T-complex protein 1 subunit beta (CCT2), Saccharomyces cerevisiae

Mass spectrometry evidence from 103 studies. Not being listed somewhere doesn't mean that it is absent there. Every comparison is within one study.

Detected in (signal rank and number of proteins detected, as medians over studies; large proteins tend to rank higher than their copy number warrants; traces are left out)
* cultured cells  no. 400 of 2800 (94 studies, middle half 300 to 490)
* meiotic cells  no. 500 of 2600 (1 study)
* colonies  no. 590 of 2500 (1 study)

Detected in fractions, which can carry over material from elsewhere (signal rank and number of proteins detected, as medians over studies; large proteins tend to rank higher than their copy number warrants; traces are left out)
* cultured cells, crude membranes  no. 240 of 3500 (1 study)
* cultured cells, carbonate-washed membranes  no. 270 of 2900 (1 study)
* cultured cells, ribosomes  no. 250 of 1900 (1 study)
* cultured cells, insoluble fraction  no. 320 of 3000 (2 studies, 270 to 370)
* cultured cells, cytosol  no. 320 of 2600 (1 study)
* cultured cells, 78,000 g pellet  no. 350 of 2800 (1 study)
* cultured cells, soluble fraction  no. 310 of 2200 (4 studies, 250 to 380)
* cultured cells, chromatin  no. 490 of 4300 (2 studies, 440 to 530)
* cultured cells, polysome fraction F2 (disomes)  no. 240 of 920 (1 study)
* cultured cells, monosome fraction F1  no. 260 of 1000 (1 study)
* cultured cells, polysome fraction F4  no. 240 of 810 (1 study)
* cultured cells, 24,000 g pellet  no. 500 of 3400 (1 study)
* cultured cells, polysome fraction F3  no. 250 of 840 (1 study)
* cultured cells, 12,000 g pellet  no. 620 of 3600 (1 study)
* cultured cells, nucleus  no. 700 of 3400 (2 studies, 560 to 850)
* cultured cells, 1,000 g pellet  no. 780 of 3900 (1 study)
* cultured cells, 6,000 g pellet  no. 890 of 4000 (1 study)
* cultured cells, 3,000 g pellet  no. 920 of 3900 (1 study)

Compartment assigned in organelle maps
* cytosol  yeast cells

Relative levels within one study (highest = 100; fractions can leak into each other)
* fractions of cultured cells: cytosol 100, 78,000 g pellet 64, 24,000 g pellet 47, 1,000 g pellet 42, down to 6,000 g pellet 34

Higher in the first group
* Hsf1 depletion with Msn2/Msn4 deletion vs wild type, at 37 °C for 60 min — Saccharomyces cerevisiae cells — 1.6× (n=3)

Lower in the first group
* ethanol vs glucose as carbon source, wild type — Saccharomyces cerevisiae cells — 1.6× (n=4)
* oleate vs glucose as carbon source — whole cells of Saccharomyces cerevisiae strain BY4741 — 1.5× (n=4)

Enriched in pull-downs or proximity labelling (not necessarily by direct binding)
* HA-Gid11 pull-down vs untagged control, cells grown on ethanol — anti-HA pull-downs from Saccharomyces cerevisiae cells grown on ethanol — 13× (n=4)

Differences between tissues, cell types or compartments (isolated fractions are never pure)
* pellet vs supernatant fraction, unstressed — high-speed sedimentation fractions of cross-linked lysate of Saccharomyces cerevisiae cells expressing Myc-tagged Tpk3 — 3.6× lower (n=3)

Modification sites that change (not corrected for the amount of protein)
* S254 phosphorylation (P39076): nitrogen starvation vs exponential growth, wild type — Saccharomyces cerevisiae wild-type cells grown in synthetic dextrose complete medium — 1.8× lower (n=6)